FRRS1, Ferric-chelate reductase 1 in Mus musculus [Q8K385]

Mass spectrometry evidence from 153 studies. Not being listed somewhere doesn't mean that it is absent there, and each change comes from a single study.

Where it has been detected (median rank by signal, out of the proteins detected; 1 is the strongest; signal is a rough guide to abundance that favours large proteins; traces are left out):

* pancreatic cancer cells [no. 680 of 7100 (1 study)]
* hepatoma cells [no. 980 of 8600 (1 study)]
* reprogrammed hepatocytes [no. 660 of 3800 (1 study)]
* urine [no. 670 of 2000 (1 study)]
* EpH4 cells [no. 740 of 1800 (1 study)]
* posterior presomitic mesoderm [no. 1600 of 7800 (1 study)]
* pelvis [no. 1400 of 6100 (1 study)]
* femur [no. 1500 of 6200 (1 study)]
* somites [no. 1700 of 7800 (1 study)]
* bone marrow-derived macrophages [no. 1500 of 6200 (5 studies, 680 to 2900)]
* anterior presomitic mesoderm [no. 1800 of 7800 (1 study)]
* mast cells [no. 1700 of 6600 (1 study)]
* forearm bone [no. 1800 of 6400 (1 study)]
* podocytes [no. 2000 of 7400 (1 study)]
* RAW264.7 cells (Mus musculus with Streptococcus suis) [no. 1300 of 2800 (1 study)]
* colon [no. 2300 of 9400 (2 studies, 1100 to 3500)]
* C2C12 cells [no. 2000 of 7200 (1 study)]
* splenic red pulp macrophages [no. 1900 of 6400 (1 study)]
* bone marrow inflammatory monocytes [no. 2000 of 6700 (1 study)]
* GT1-7 cells [no. 1600 of 3700 (1 study)]
* embryonic fibroblasts [no. 2400 of 8200 (5 studies, 710 to 3700)]
* Ba/F3 cells [no. 2000 of 5700 (1 study)]
* saliva [no. 1400 of 2700 (1 study)]
* peritoneal mast cells [no. 1800 of 4700 (1 study)]
* LM3 cells [no. 2100 of 5800 (1 study)]
* J774A.1 cells [no. 2100 of 5900 (1 study)]
* small intestine epithelium [no. 2000 of 4900 (1 study)]
* Hoxb8-derived neutrophils [no. 1800 of 3900 (1 study)]
* calvaria [no. 2000 of 4600 (1 study)]
* lineage-negative bone marrow cells [no. 1900 of 4000 (1 study)]
* preosteoclasts [no. 2200 of 5600 (1 study)]
* C2C12 myotubes [no. 2300 of 5300 (2 studies, 720 to 3800)]
* cultured microglia [no. 2600 of 7000 (1 study)]
* peritoneal macrophages [no. 2700 of 6800 (1 study)]
* hepatocytes [no. 2700 of 7100 (2 studies, 1900 to 3600)]
* AML12 cells [no. 2200 of 4100 (3 studies, 2000 to 2500)]
* Hepa 1-6 cells [no. 2700 of 6100 (2 studies, 1300 to 4000)]
* immortalized bone marrow-derived macrophages [no. 2400 of 4900 (3 studies, 2100 to 3300)]
* kidney tubules [no. 2700 of 6100 (2 studies, 2600 to 2800)]
* Hoxb8-derived macrophages [no. 2500 of 5100 (2 studies, 2000 to 3000)]
* intestine [no. 3100 of 7800 (2 studies, 2500 to 3800)]
* bone marrow monocytes [no. 2300 of 4100 (1 study)]
* liver [no. 2900 of 6400 (28 studies, middle half 2400 to 3700)]
* pluripotent stem cells [no. 3000 of 7000 (1 study)]
* E0771 cells [no. 2800 of 6000 (1 study)]
* IMG microglial cells [no. 3200 of 7700 (2 studies, 2400 to 4100)]
* embryonic stem cells [no. 2800 of 5600 (13 studies, middle half 2500 to 3500)]
* kidney [no. 3000 of 6700 (11 studies, middle half 2300 to 3400)]
* BV-2 cells [no. 3200 of 7100 (2 studies, 2800 to 3600)]
* hematopoietic progenitor cells [no. 3100 of 6600 (1 study)]
* osteoclasts [no. 2300 of 3500 (1 study)]
* NIH-3T3 cells [no. 2700 of 4900 (3 studies, 2400 to 2800)]
* distal colon [no. 3100 of 6000 (1 study)]
* bone marrow neutrophils [no. 2600 of 4200 (1 study)]
* immortalized macrophages [no. 2900 of 4900 (1 study)]
* macrophages [no. 3100 of 5500 (2 studies, 2600 to 3500)]
* ileum [no. 3200 of 6100 (1 study)]
* colon epithelial cells [no. 3300 of 6200 (2 studies, 2600 to 3900)]
* paw skin [no. 3500 of 6900 (2 studies, 3300 to 3700)]
* blood myeloid cells [no. 3300 of 6000 (1 study)]
* stomach [no. 3900 of 8000 (2 studies, 3300 to 4400)]
* primary myoblasts [no. 3400 of 6000 (1 study)]
* intestinal epithelial cells [no. 3700 of 7300 (1 study)]
* RAW264.7 cells [no. 3200 of 5100 (4 studies, 1200 to 3500)]
* spleen [no. 4100 of 8100 (5 studies, 2600 to 4500)]
* pancreatic epithelial cells [no. 3300 of 5400 (1 study)]
* CD8 T cells [no. 3800 of 7100 (3 studies, 2300 to 4800)]
* AML cells [no. 3500 of 5600 (1 study)]
* peritoneal exudate cells [no. 3300 of 4700 (1 study)]
* pericytes [no. 3400 of 5000 (1 study)]
* microglia [no. 3800 of 6300 (3 studies, 730 to 5000)]
* colon epithelium (Mus musculus with Citrobacter rodentium) [no. 3900 of 6300 (1 study)]
* gastruloids [no. 3500 of 5000 (1 study)]
* ML-1 cells [no. 4200 of 7100 (1 study)]
* proximal colon [no. 3900 of 5900 (1 study)]
* liver sinusoidal endothelial cells [no. 4300 of 6500 (1 study)]
* lung [no. 5000 of 8800 (2 studies, 4800 to 5200)]
* brown adipose tissue [no. 5100 of 7900 (1 study)]
* blood progenitor cells [no. 5200 of 8300 (1 study)]
* gonadal white adipocytes [no. 5200 of 7600 (1 study)]
* MIN6 cells [no. 5500 of 8300 (1 study)]
* thymus [no. 5500 of 8000 (1 study)]
* visceral adipose tissue [no. 5800 of 8700 (1 study)]
* subcutaneous adipose tissue [no. 6000 of 8700 (1 study)]

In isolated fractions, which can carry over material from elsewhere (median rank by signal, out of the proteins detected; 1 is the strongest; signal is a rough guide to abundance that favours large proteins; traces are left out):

* M1 myeloid leukemia cells, cell surface [no. 120 of 990 (1 study)]
* embryonic stem cells, cell surface [no. 220 of 1000 (1 study)]
* 9091 pancreatic cancer cells, culture medium [no. 640 of 2700 (1 study)]
* 8661 pancreatic cancer cells, culture medium [no. 770 of 2600 (1 study)]
* bone marrow, membranes [no. 2400 of 8500 (1 study)]

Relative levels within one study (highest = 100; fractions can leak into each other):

* cultured microglia 100, BV-2 cells 57, microglia 13
* kidney 100, liver 73, brain 23
* fractions of 4T1 cells: motile vesicles 100, 2800 g pellet 29, blebbisomes 27, small extracellular vesicles 17, down to large extracellular vesicles 15

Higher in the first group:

* CD3/CD28 activation for 48 h vs non-stimulated, empty vector — primary CD4+ T cells from mice transduced with an empty vector — 1.6-fold (n=4)
* SGC-0946 vs DMSO — mouse CD8 T cells activated and expanded in culture for 8 days — 1.5-fold (n=4)
* Ctu1 knockout vs control, both with 50 nM rapamycin — mouse EPP2 pancreatic cancer cells with doxycycline-induced Cas9 — 1.9-fold (n=5)
* Elp3 knockout vs control, both with 50 nM rapamycin — mouse EPP2 pancreatic cancer cells with doxycycline-induced Cas9 — 2.1-fold (n=5)
* day 4 neutrophils vs day 0 progenitors, control cells — neutrophils differentiated from mouse Hoxb8 cells for 4 days vs mouse Hoxb8 cell-derived progenitors, before differentiation — 5.7-fold (n=3)
* osmotic stress (sucrose 450 mosm/L, 24 h) vs control medium, both mock transfected — mouse embryonic fibroblast (MEF) cells — 2.4-fold (n=5)
* osmotic stress (sucrose 450 mosm/L, 24 h) vs control medium, both Bpgm knockdown — mouse embryonic fibroblast (MEF) cells — 2.1-fold (n=5)
* beta-cell Vps41 knockout vs floxed control — pancreatic islets of female mice — 3.9-fold (n=3)
* DMXAA (4 h) vs DMSO — serum-free conditioned medium of mouse RAW264.7 macrophage cells — 1.9-fold (n=3)
* high-fat diet vs control diet — visceral white adipose tissue of adult male C57BL/6 mice — 1.6-fold (n=6)

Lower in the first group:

* LPS (10 ng/ml, 24 h) vs untreated — bone marrow-derived macrophages differentiated in vitro with M-CSF from C57BL/6J mice — 1.6-fold (n=4)
* 48 h of epiblast-like cell induction vs untreated — mouse embryonic stem cells (E14TG2a) differentiated towards epiblast-like cells — 1.7-fold (n=4)
* 72 h of epiblast-like cell induction vs untreated — mouse embryonic stem cells (E14TG2a) differentiated towards epiblast-like cells — 1.7-fold (n=4)
* serum/LIF steady state vs 2iL ground state — mouse E14Tg2a embryonic stem cells — 3-fold (n=3)
* 2iL to serum/LIF for 7 days vs 2iL — mouse E14Tg2a embryonic stem cells — 1.7-fold (n=3)
* 96 h vs 0 h — mouse embryonic stem cell-derived gastruloids — 1.7-fold (n=3)
* Borcs7 knockout vs vector control — Hoxb8-derived mouse macrophages — 2.5-fold (n=8)
* LPS (24 h) vs untreated, in wild type cells — immortalized adult-derived mouse microglial (IMG) cells — 1.8-fold (n=3)
* LPS (24 h) vs untreated, in Kdm5b knockout cells — immortalized adult-derived mouse microglial (IMG) cells — 1.5-fold (n=3)
* high-fat diet vs chow diet, both vehicle-treated — liver tissue of adult male C57BL/6N mice on a high-fat diet vs liver tissue of adult male C57BL/6N mice on a chow diet — 3-fold (n=3)
* advanced NASH (fibrotic) vs normal — liver of mice — 1.7-fold (n=8)
* high-fat diet vs normal chow diet — liver of mice — 1.8-fold (n=8)
* Neisseria OMVs (50 µg/mL, 24 h) vs PBS — mouse macrophages in culture — 1.6-fold (n=3)
* IFN-γ and LPS (24 h) vs untreated — mouse RAW264.7 macrophage cell line — 2-fold (n=3, technical repeats)
* IFN-γ activation vs resting — phagosomes isolated from RAW264.7 mouse macrophages — 2.3-fold (n=3)

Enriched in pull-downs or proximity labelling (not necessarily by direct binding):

* LysoTag lysosome IP vs mock IP, wild-type VPS35 — anti-HA pull-downs from immortalized mouse embryonic fibroblasts — 20-fold (n=6)
* LysoTag lysosome IP vs mock IP, VPS35 D620N — anti-HA pull-downs from immortalized mouse embryonic fibroblasts — 20-fold (n=6)
* LysoTag lysosome IP vs mock IP — anti-HA pull-downs from homozygous VPS35 D620N knock-in mouse embryonic fibroblasts — 5.5-fold (n=6)
* TMEM192-3xHA Lyso-IP vs TMEM192-2xFlag control IP — lysosomal immunoprecipitates from doxycycline-inducible Cas9 mouse embryonic fibroblasts expressing TMEM192 tags — 3.5-fold (n=4)
* TMEM192-3xHA anti-HA LysoIP vs untagged background, cells without human APOE — anti-HA lysosome immunoprecipitates from mouse Neuro-2a neuroblastoma cells — 41-fold (n=3)
* TMEM192-3xHA anti-HA LysoIP vs untagged background, cells expressing human APOE3 — anti-HA lysosome immunoprecipitates from mouse Neuro-2a neuroblastoma cells — 38-fold (n=3)
* TMEM192-3xHA anti-HA LysoIP vs untagged background, cells expressing human APOE4 — anti-HA lysosome immunoprecipitates from mouse Neuro-2a neuroblastoma cells — 64-fold (n=3)

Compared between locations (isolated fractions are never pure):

* MoVes vs small EVs — extracellular vesicles from mouse 4T1 breast cancer cells — 6.4-fold higher (n=3)
* MoVes vs large EVs — extracellular vesicles from mouse 4T1 breast cancer cells — 5.9-fold higher (n=3)
* kidney vs brain — Mus musculus — 4.2-fold higher (n=2)
* sorted mast cells vs total peritoneal exudate cells — Mus musculus — 5.2-fold higher (n=6)